# PC 54:5

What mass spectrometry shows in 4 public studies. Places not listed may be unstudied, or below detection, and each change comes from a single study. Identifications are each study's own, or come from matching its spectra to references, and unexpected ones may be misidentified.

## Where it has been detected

brain (Mus musculus) | 2 studies
basal ganglia (Mus musculus) | 2 studies
cerebellum (Mus musculus) | 2 studies
cerebral cortex (Mus musculus) | 2 studies
hippocampus (Mus musculus) | 2 studies
hypothalamus (Mus musculus) | 2 studies
medulla (Mus musculus) | 2 studies
midbrain (Mus musculus) | 2 studies
olfactory bulb (Mus musculus) | 2 studies
pons (Mus musculus) | 2 studies
thalamus (Mus musculus) | 2 studies

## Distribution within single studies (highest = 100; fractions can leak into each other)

Mus musculus: hypothalamus 100, basal ganglia 97, olfactory bulb 89, hippocampus 86, down to cerebellum 7

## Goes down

Fads2 knockout vs wild type [brain of 8-10 week old male C57BL/6J mice]: 2.3× (n=3)

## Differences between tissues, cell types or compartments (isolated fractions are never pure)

cerebellum vs cerebral cortex [brain regions of 92-week-old wild-type C57BL/6N mice]: 14× lower (n=16)